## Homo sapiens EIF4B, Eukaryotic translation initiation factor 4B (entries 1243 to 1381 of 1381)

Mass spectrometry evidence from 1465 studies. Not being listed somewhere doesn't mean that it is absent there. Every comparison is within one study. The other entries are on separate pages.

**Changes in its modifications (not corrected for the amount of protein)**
S433 phosphorylation (P23588): 30 min anti-IgM stimulation vs unstimulated, both with DMSO solvent [human BL-2 Burkitt lymphoma cells]: 2x lower (n=2)
S433 phosphorylation (P23588): vvDD-IL2 vaccinia virus infection vs mock [human PANC-1 pancreatic carcinoma cells]: 5.1x higher (n=4)
S434 phosphorylation (P23588): vvDD-IL2 vaccinia virus infection vs mock [human PANC-1 pancreatic carcinoma cells]: 5.3x higher (n=4)
S442 phosphorylation (P23588): 30 min anti-IgM stimulation vs unstimulated, both with DMSO solvent [human BL-2 Burkitt lymphoma cells]: 1.3x higher (n=2)
S442 phosphorylation (P23588): Prostetin (250 nM, 1 h) vs DMSO, both stimulated with bFGF [human D425 medulloblastoma cells]: 1.3x higher (n=3)
S442 phosphorylation (P23588): Salmonella infection (30 min) vs uninfected [human HCT116 cells]: 1.6x higher (n=3)
S442 phosphorylation (P23588): activation for 6 h vs unstimulated [human Jurkat T cells]: 1.6x lower (n=3)
S442 phosphorylation (P23588): additional 10% serum (10 min) vs untreated [human SU-DHL-4 cells]: 2.1x higher (n=4)
S442 phosphorylation (P23588): LB-100 (4 µM, 12 h) vs untreated [human SW-480 colorectal adenocarcinoma cells]: 1.8x higher (n=4)
S442 and/or T450 phosphorylation (P23588): brigatinib (2.5 µM, 24 h) vs untreated [human OVCAR-8 ovarian cancer cells]: 2.3x lower (n=3)
S445 phosphorylation (P23588): hypoxia and glucose deprivation vs normoxia and glucose-replete [human 5637 bladder cancer cells]: 3.8x lower (n=3)
S445 phosphorylation (P23588): CT45 siRNA vs control siRNA, carboplatin [human 59M ovarian cancer cells]: 1.5x lower (n=4)
S445 phosphorylation (P23588): SARS-CoV-2 infection (24 h) vs mock [human A549-ACE2 cells]: 1.8x higher (n=3)
S445 phosphorylation (P23588): 30 min anti-IgM stimulation vs unstimulated, both with DMSO solvent [human BL-2 Burkitt lymphoma cells]: 1.4x higher (n=2)
S445 phosphorylation (P23588): hydrocortisone (2.75 µM, 48 h) vs vehicle [human H1944 lung adenocarcinoma cells grown after hormone deprivation]: 3x lower (n=3)
S445 phosphorylation (P23588): MRTX1257 (24 h) vs DMSO [human NCI-H358 lung cancer cells]: 3.4x lower (n=4)
S445 phosphorylation (P23588): 10% serum (10 min) vs untreated [human HaCaT cells]: 2.3x higher (n=4)
S445 phosphorylation (P23588): monkeypox virus infection (24 h) vs mock [human foreskin fibroblast HFF-1 cells]: 1.8x higher (n=5)
S445 phosphorylation (P23588): activation for 6 h vs unstimulated [human Jurkat T cells]: 1.9x lower (n=3)
S445 phosphorylation (P23588): MRTX1257 (24 h) vs DMSO [human MIA PaCa-2 pancreatic cancer cells]: 1.5x lower (n=4)
S445 phosphorylation (P23588): lapatinib (24 h) vs DMSO [human OE19 oesophageal adenocarcinoma cells]: 2.1x lower (n=3)
S445 phosphorylation (P23588): cisplatin for 24 h vs untreated, V5-CT45 cells [human OVCAR5 ovarian cancer cells]: 1.9x lower (n=4)
S445 phosphorylation (P23588): copanlisib plus subasumstat (24 h) vs vehicle control (24 h) [human pancreatic ductal adenocarcinoma cells]: 1.7x lower (n=3)
S445 phosphorylation (P23588): SCF (8 min) vs untreated [human skin-derived mast cells cultured from skin]: 3.8x higher (n=3)
S445 phosphorylation (P23588): SCF (30 min) vs untreated [human skin-derived mast cells cultured from skin]: 9.4x higher (n=3)
S445 phosphorylation (P23588): SCF (8 min) vs untreated [human skin-derived mast cells cultured from foreskin tissue]: 3.8x higher (n=3)
S445 phosphorylation (P23588): SCF (30 min) vs untreated [human skin-derived mast cells cultured from foreskin tissue]: 9.4x higher (n=3)
S445 phosphorylation (P23588): LB-100 (4 µM, 12 h) vs untreated [human SW-480 colorectal adenocarcinoma cells]: 1.8x higher (n=4)
S445 phosphorylation (P23588): MRTX1257 (24 h) vs DMSO [human SW837 colorectal cancer cells]: 1.7x lower (n=4)
S445 phosphorylation (P23588): MRTX1257 (72 h) vs DMSO [human SW837 colorectal cancer cells]: 2.8x lower (n=4)
S445 phosphorylation (P23588): hypoxia and glucose deprivation vs normoxia and glucose-replete [human T24 bladder cancer cells]: 4.5x lower (n=3)
S445 phosphorylation (P23588): 10 µM L41 (72 h) vs untreated [human U251 glioblastoma cells]: 1.5x lower (n=4)
S459 phosphorylation (P23588): MRTX1257 (24 h) vs DMSO [human NCI-H358 lung cancer cells]: 1.8x lower (n=4)
S459 phosphorylation (P23588): monkeypox virus infection (12 h) vs mock [human foreskin fibroblast HFF-1 cells]: 1.7x higher (n=5)
S459 phosphorylation (P23588): MRTX1257 (24 h) vs DMSO [human MIA PaCa-2 pancreatic cancer cells]: 1.7x lower (n=4)
S459 phosphorylation (P23588): cisplatin for 24 h vs untreated, V5 control cells [human OVCAR5 ovarian cancer cells]: 2x higher (n=4)
S459 phosphorylation (P23588): copanlisib plus subasumstat (24 h) vs vehicle control (24 h) [human pancreatic ductal adenocarcinoma cells]: 1.8x lower (n=3)
S459 phosphorylation (P23588): 4 days vs 0 min of differentiation [human pluripotent stem cells differentiating into cerebral organoids]: 1.8x lower (n=4)
S459 phosphorylation (P23588): 8 days vs 0 min of differentiation [human pluripotent stem cells differentiating into cerebral organoids]: 1.7x lower (n=4)
S459 phosphorylation (P23588): lipid-tethered Siglec-9 glycopolypeptide vs vehicle, both with LPS for 5 min [CMAS knockout THP-1 macrophages stimulated with LPS]: 1.6x higher (n=3)
S462 phosphorylation (P23588): 2 µM rosiglitazone vs solvent control [differentiated human SGBS adipocytes at day 12]: 1.6x higher (n=4)
S462 phosphorylation (P23588): differentiated adipocytes (solvent) vs preadipocytes [differentiated human SGBS adipocytes at day 12 vs human SGBS preadipocytes]: 2.7x lower (n=4)
S488 phosphorylation (P23588): kinase-dead DYRK1A(K188R)-SFB vs wild-type DYRK1A-SFB overexpression [human RPE-1 retinal pigment epithelial cells]: 1.7x higher (n=4)
S489 phosphorylation (P23588): MRTX1257 (24 h) vs DMSO [human NCI-H358 lung cancer cells]: 1.5x lower (n=4)
S495 phosphorylation (P23588): CRP-XL (10 µg/ml, 5 min) vs resting [washed blood platelets from healthy adult volunteers]: 2x higher (n=5)
S495 phosphorylation (P23588): vvDD-IL2 vaccinia virus infection vs mock [human PANC-1 pancreatic carcinoma cells]: 2.1x higher (n=4)
S495 phosphorylation (P23588): USP7 inhibitor (2 h) vs untreated [human retinal pigment epithelial cells]: 1.3x higher (n=3)
S495 phosphorylation (P23588): okadaic acid vs untreated [human retinal pigment epithelial cells]: 2.8x higher (n=3)
S497 phosphorylation (P23588): CRP-XL (10 µg/ml, 5 min) vs resting [washed blood platelets from healthy adult volunteers]: 2.2x higher (n=5)
S497 phosphorylation (P23588): nifedipine vs DMSO control [human cardiac organoids derived from pluripotent stem cells in culture]: 1.8x lower (n=4)
S497 phosphorylation (P23588): 10% serum (10 min) vs untreated [human HaCaT cells]: 770x higher (n=4)
S497 phosphorylation (P23588): Salmonella infection (30 min) vs uninfected [human HCT116 cells]: 2x higher (n=3)
S497 phosphorylation (P23588): Salmonella infection for 2 h vs 30 min [human HCT116 cells]: 2.3x lower (n=3)
S497 phosphorylation (P23588): monkeypox virus infection (24 h) vs mock [human foreskin fibroblast HFF-1 cells]: 1.5x higher (n=5)
S497 phosphorylation (P23588): activation for 15 min vs unstimulated [human Jurkat T cells]: 4.3x higher (n=3)
S497 phosphorylation (P23588): brigatinib (2.5 µM, 1 h) vs untreated [human OVCAR-8 ovarian cancer cells]: 2.6x lower (n=3)
S497 phosphorylation (P23588): brigatinib (2.5 µM, 24 h) vs untreated [human OVCAR-8 ovarian cancer cells]: 2.7x lower (n=3)
S497 phosphorylation (P23588): differentiated adipocytes (solvent) vs preadipocytes [differentiated human SGBS adipocytes at day 12 vs human SGBS preadipocytes]: 9.5x lower (n=4)
S497 phosphorylation (P23588): LB-100 (4 µM, 12 h) vs untreated [human SW-480 colorectal adenocarcinoma cells]: 2.4x higher (n=4)
S498 phosphorylation (P23588): 30 min anti-IgM stimulation vs unstimulated, both with DMSO solvent [human BL-2 Burkitt lymphoma cells]: 1.3x higher (n=2)
S498 phosphorylation (P23588): nifedipine vs DMSO control [human cardiac organoids derived from pluripotent stem cells in culture]: 1.9x higher (n=4)
S498 phosphorylation (P23588): 10% serum (10 min) vs untreated [human HaCaT cells]: 1400x lower (n=4)
S498 phosphorylation (P23588): vvDD-IL2 vaccinia virus infection vs mock [human PANC-1 pancreatic carcinoma cells]: 1.3x higher (n=4)
S498 phosphorylation (P23588): USP7 inhibitor (2 h) vs untreated [human retinal pigment epithelial cells]: 1.4x higher (n=3)
S498 phosphorylation (P23588): USP7 inhibitor (4 h) vs untreated [human retinal pigment epithelial cells]: 1.4x higher (n=2)
S498 phosphorylation (P23588): okadaic acid vs untreated [human retinal pigment epithelial cells]: 1.5x higher (n=3)
S504 phosphorylation (P23588): MRTX1257 (72 h) vs DMSO [human NCI-H358 lung cancer cells]: 1.6x lower (n=4)
S504 phosphorylation (P23588): Salmonella infection (2 h) vs uninfected [human HCT116 cells]: 2.3x higher (n=3)
S504 phosphorylation (P23588): PIM3 overexpression vs control [human liver cancer cells]: 1.7x higher (n=3)
S504 phosphorylation (P23588): cisplatin for 24 h vs untreated, V5-CT45 cells [human OVCAR5 ovarian cancer cells]: 2.1x higher (n=4)
S504 phosphorylation (P23588): DYRK1A(WT)-SFB overexpression vs parental [human RPE-1 retinal pigment epithelial cells]: 1.6x lower (n=4)
S504 phosphorylation (P23588): kinase-dead DYRK1A(K188R)-SFB vs wild-type DYRK1A-SFB overexpression [human RPE-1 retinal pigment epithelial cells]: 1.5x higher (n=4)
S504 phosphorylation (P23588): 8 days vs 0 min of differentiation [human pluripotent stem cells differentiating into cerebral organoids]: 1.3x lower (n=4)
S504 phosphorylation (P23588): MRTX1257 (72 h) vs DMSO [human SW837 colorectal cancer cells]: 1.4x lower (n=4)
S507 phosphorylation (P23588): vvDD-IL2 vaccinia virus infection vs mock [human PANC-1 pancreatic carcinoma cells]: 11x higher (n=4)
S518 phosphorylation (P23588): 10% serum (10 min) vs untreated [human cardiac myocytes (HCM) in culture]: 2.6x higher (n=4)
S518 phosphorylation (P23588): 10% serum (10 min) vs untreated [human HaCaT cells]: 4.8x higher (n=4)
S518 phosphorylation (P23588): cisplatin for 24 h vs untreated, V5-CT45 cells [human OVCAR5 ovarian cancer cells]: quantified only in CT45 untreated (n=4)
S518 phosphorylation (P23588): vvDD-IL2 vaccinia virus infection vs mock [human PANC-1 pancreatic carcinoma cells]: 9.6x higher (n=4)
S543 phosphorylation (P23588): vvDD-IL2 vaccinia virus infection vs mock [human PANC-1 pancreatic carcinoma cells]: 4.6x higher (n=4)
S544 phosphorylation (P23588): vvDD-IL2 vaccinia virus infection vs mock [human PANC-1 pancreatic carcinoma cells]: 12x higher (n=4)
S570 phosphorylation (P23588): vvDD-IL2 vaccinia virus infection vs mock [human PANC-1 pancreatic carcinoma cells]: 9.8x higher (n=4)
S572 phosphorylation (P23588): vvDD-IL2 vaccinia virus infection vs mock [human PANC-1 pancreatic carcinoma cells]: 2x higher (n=4)
S588 phosphorylation (P23588): vvDD-IL2 vaccinia virus infection vs mock [human PANC-1 pancreatic carcinoma cells]: 2.9x higher (n=4)
S597 phosphorylation (P23588): cisplatin for 24 h vs untreated, V5 control cells [human OVCAR5 ovarian cancer cells]: 1.8x lower (n=4)
S597 phosphorylation (P23588): cisplatin for 24 h vs untreated, V5-CT45 cells [human OVCAR5 ovarian cancer cells]: 2.7x lower (n=4)
S597 phosphorylation (P23588): brigatinib (2.5 µM, 1 h) vs untreated [human OVCAR-8 ovarian cancer cells]: 1.6x lower (n=3)
S597 phosphorylation (P23588): brigatinib (2.5 µM, 24 h) vs untreated [human OVCAR-8 ovarian cancer cells]: 1.7x lower (n=3)
S597 phosphorylation (P23588): 2 µM rosiglitazone vs solvent control [differentiated human SGBS adipocytes at day 12]: quantified only in rosiglitazone (n=4)
S597 phosphorylation (P23588): hypoxia and glucose deprivation vs normoxia and glucose-replete [human T24 bladder cancer cells]: 2.1x lower (n=3)
S93 phosphorylation (P23588): MRTX1257 (24 h) vs DMSO [human NCI-H358 lung cancer cells]: 1.4x lower (n=4)
S93 phosphorylation (P23588): MRTX1257 (72 h) vs DMSO [human NCI-H358 lung cancer cells]: 2.3x lower (n=4)
S93 phosphorylation (P23588): activation for 18 h vs unstimulated [human Jurkat T cells]: 7.2x higher (n=3)
S93 phosphorylation (P23588): cisplatin for 24 h vs untreated, V5-CT45 cells [human OVCAR5 ovarian cancer cells]: 2.9x lower (n=4)
S93 phosphorylation (P23588): 2 µM rosiglitazone vs solvent control [differentiated human SGBS adipocytes at day 12]: 2.8x higher (n=4)
S93 phosphorylation (P23588): differentiated adipocytes (solvent) vs preadipocytes [differentiated human SGBS adipocytes at day 12 vs human SGBS preadipocytes]: 4.4x lower (n=4)
S93 phosphorylation (P23588): 8 days vs 0 min of differentiation [human pluripotent stem cells differentiating into cerebral organoids]: 1.8x lower (n=4)
S93 phosphorylation (P23588): MRTX1257 (24 h) vs DMSO [human SW837 colorectal cancer cells]: 1.3x lower (n=4)
S93 phosphorylation (P23588): MRTX1257 (72 h) vs DMSO [human SW837 colorectal cancer cells]: 1.8x lower (n=4)
T18 phosphorylation (P23588): MRTX1257 (24 h) vs DMSO [human NCI-H358 lung cancer cells]: 2.2x lower (n=4)
T195 phosphorylation (P23588): okadaic acid vs untreated [human retinal pigment epithelial cells]: 3.5x higher (n=3)
T341 phosphorylation (P23588): vvDD-IL2 vaccinia virus infection vs mock [human PANC-1 pancreatic carcinoma cells]: 1.8x lower (n=4)
T412 phosphorylation (P23588): differentiated adipocytes (solvent) vs preadipocytes [differentiated human SGBS adipocytes at day 12 vs human SGBS preadipocytes]: quantified only in solvent (n=4)
T420 phosphorylation (P23588): MRTX1257 (24 h) vs DMSO [human NCI-H358 lung cancer cells]: 3.2x lower (n=4)
T420 phosphorylation (P23588): MRTX1257 (72 h) vs DMSO [human NCI-H358 lung cancer cells]: 1.3x lower (n=4)
T420 phosphorylation (P23588): 14H SGK inhibitor vs DMSO, both with IGF1 [human HEK293 cells]: 1.9x higher (n=3)
T420 phosphorylation (P23588): monkeypox virus infection (24 h) vs mock [human foreskin fibroblast HFF-1 cells]: 2.6x higher (n=5)
T420 phosphorylation (P23588): PIM3 overexpression vs control [human liver cancer cells]: 6.2x lower (n=3)
T420 phosphorylation (P23588): copanlisib (24 h) vs vehicle control (24 h) [human pancreatic ductal adenocarcinoma cells]: 3.2x lower (n=3)
T420 phosphorylation (P23588): copanlisib plus subasumstat (24 h) vs vehicle control (24 h) [human pancreatic ductal adenocarcinoma cells]: 3.5x lower (n=3)
T420 phosphorylation (P23588): okadaic acid vs untreated [human retinal pigment epithelial cells]: 1.6x higher (n=3)
T420 phosphorylation (P23588): LB-100 (4 µM, 12 h) vs untreated [human SW-480 colorectal adenocarcinoma cells]: 6.1x higher (n=4)
T420 phosphorylation (P23588): MRTX1257 (24 h) vs DMSO [human SW837 colorectal cancer cells]: 1.4x lower (n=4)
T427 phosphorylation (P23588): USP7 inhibitor (4 h) vs untreated [human retinal pigment epithelial cells]: 1.6x lower (n=2)
T427 phosphorylation (P23588): okadaic acid vs untreated [human retinal pigment epithelial cells]: 1.4x higher (n=3)
T427 phosphorylation (P23588): MRTX1257 (72 h) vs DMSO [human SW837 colorectal cancer cells]: 1.6x higher (n=4)
T429 phosphorylation (P23588): vvDD-IL2 vaccinia virus infection vs mock [human PANC-1 pancreatic carcinoma cells]: 1.8x higher (n=4)
T450 phosphorylation (P23588): RICTOR shRNA vs scrambled shRNA, both not irradiated [human ACHN kidney cancer cells with RICTOR shRNA vs human ACHN kidney cancer cells with scrambled shRNA]: 12x lower (n=4)
T450 phosphorylation (P23588): 30 min anti-IgM stimulation vs unstimulated, both with DMSO solvent [human BL-2 Burkitt lymphoma cells]: 1.4x higher (n=2)
T461 phosphorylation (P23588): 2 µM rosiglitazone vs solvent control [differentiated human SGBS adipocytes at day 12]: 1.9x higher (n=4)
T461 phosphorylation (P23588): differentiated adipocytes (solvent) vs preadipocytes [differentiated human SGBS adipocytes at day 12 vs human SGBS preadipocytes]: 3.4x lower (n=4)
T500 phosphorylation (P23588): 30 min anti-IgM stimulation vs unstimulated, both with DMSO solvent [human BL-2 Burkitt lymphoma cells]: 2.4x higher (n=2)
T500 phosphorylation (P23588): vvDD-IL2 vaccinia virus infection vs mock [human PANC-1 pancreatic carcinoma cells]: 1.5x higher (n=4)
T500 phosphorylation (P23588): USP7 inhibitor (2 h) vs untreated [human retinal pigment epithelial cells]: 1.5x higher (n=3)
T500 phosphorylation (P23588): USP7 inhibitor (4 h) vs untreated [human retinal pigment epithelial cells]: 1.5x higher (n=2)
T500 phosphorylation (P23588): okadaic acid vs untreated [human retinal pigment epithelial cells]: 1.8x higher (n=3)
T500 phosphorylation (P23588): kinase-dead DYRK1A(K188R)-SFB vs wild-type DYRK1A-SFB overexpression [human RPE-1 retinal pigment epithelial cells]: 1.3x lower (n=4)
T506 phosphorylation (P23588): monkeypox virus infection (24 h) vs mock [human foreskin fibroblast HFF-1 cells]: quantified only in MPXV 24 h (n=5)
T506 phosphorylation (P23588): vvDD-IL2 vaccinia virus infection vs mock [human PANC-1 pancreatic carcinoma cells]: 1.6x higher (n=4)
T540 phosphorylation (P23588): vvDD-IL2 vaccinia virus infection vs mock [human PANC-1 pancreatic carcinoma cells]: 3.2x higher (n=4)
Y211 phosphorylation (P23588): 30 min anti-IgM stimulation vs unstimulated, both with DMSO solvent [human BL-2 Burkitt lymphoma cells]: 3.1x higher (n=2)
Y211 phosphorylation (P23588): 10% serum (10 min) vs untreated [human cardiac myocytes (HCM) in culture]: 3.2x higher (n=4)
Y211 phosphorylation (P23588): erdafitinib-resistant vs parental [human JMSU1 bladder cancer cells]: 13x higher (n=3)
Y211 phosphotyrosine (P23588): pirtobrutinib vs DMSO in wild-type BTK cells [human TMD8 lymphoma cells expressing BTK]: 1.7x higher (n=2)
Y211 phosphotyrosine (P23588): pirtobrutinib vs DMSO in BTK L528W cells [human TMD8 lymphoma cells expressing BTK]: 1.4x higher (n=3)
Y316 phosphorylation (P23588): 30 min anti-IgM stimulation vs unstimulated, both with DMSO solvent [human BL-2 Burkitt lymphoma cells]: 3.3x higher (n=2)
Y33 phosphorylation (P23588): imatinib vs untreated in K562 [human K562 chronic myeloid leukemia cells and their imatinib-resistant derivative ImR]: quantified only in K562 untreated (n=4)
Y609 phosphorylation (P23588): 30 min anti-IgM stimulation vs unstimulated, both with DMSO solvent [human BL-2 Burkitt lymphoma cells]: 1.3x higher (n=2)
Y609 phosphorylation (P23588): MRTX1257 (72 h) vs DMSO [human SW837 colorectal cancer cells]: 1.4x lower (n=4)